# Equus caballus Acylamino-acid-releasing enzyme (APEH) [A0A3Q2I784]

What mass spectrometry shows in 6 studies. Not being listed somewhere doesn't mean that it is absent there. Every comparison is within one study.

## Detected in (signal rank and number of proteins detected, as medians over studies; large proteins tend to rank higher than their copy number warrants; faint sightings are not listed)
• right atrium — #720 of 3900 (2 studies, 680 to 770)
• left atrium — #720 of 3100 (3 studies, 540 to 940)
• right ventricle — #920 of 4600 (1 study)
• left ventricle — #830 of 3600 (2 studies, 710 to 950)
• myofibroblasts — #1100 of 3200 (1 study)
• articular cartilage — #1600 of 3000 (1 study)
• common digital extensor tendon — #1900 of 3800 (1 study)
• deep digital flexor tendon — #1900 of 3900 (1 study)
• superficial digital flexor tendon — #2000 of 4600 (1 study)